Calcium/calmodulin dependent protein kinase I (CaMKI), Drosophila melanogaster

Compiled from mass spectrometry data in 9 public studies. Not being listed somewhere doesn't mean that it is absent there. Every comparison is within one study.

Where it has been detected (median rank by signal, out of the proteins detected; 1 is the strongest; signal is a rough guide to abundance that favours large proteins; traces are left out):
* head — no. 1600 of 5300 (3 studies, 1100 to 1700)
* prepupa — no. 2300 of 6900 (1 study)
* larva — no. 2000 of 5100 (2 studies, 1900 to 2200)
* flight muscle — no. 1500 of 2200 (1 study)

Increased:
* indirect flight muscles of adult Drosophila melanogaster | salm knockdown vs wild type | 1.7-fold (n=2)

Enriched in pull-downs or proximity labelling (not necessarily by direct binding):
* NeutrAvidin pull-downs of biotinylated proteins from fat body of Drosophila melanogaster larvae 6 h after wing imaginal disc ablation | cytosolic V5-TurboID vs lacZ without TurboID | 17-fold (n=3)
* NeutrAvidin pull-downs of biotinylated proteins from fat body of Drosophila melanogaster larvae 0 h after wing imaginal disc ablation | cytosolic V5-TurboID vs lacZ without TurboID | 7.4-fold (n=3)
* NeutrAvidin pull-downs of biotinylated proteins from fat body of non-ablated Drosophila melanogaster larvae, sampled at the 0 h time point | cytosolic V5-TurboID vs lacZ without TurboID | 36-fold (n=3)
* streptavidin pull-downs from testes lysates of Drosophila expressing GFP nanobody-TurboID | Cmb:GFP with GFP nanobody-TurboID vs flies without Cmb:GFP | 2.2-fold (n=3)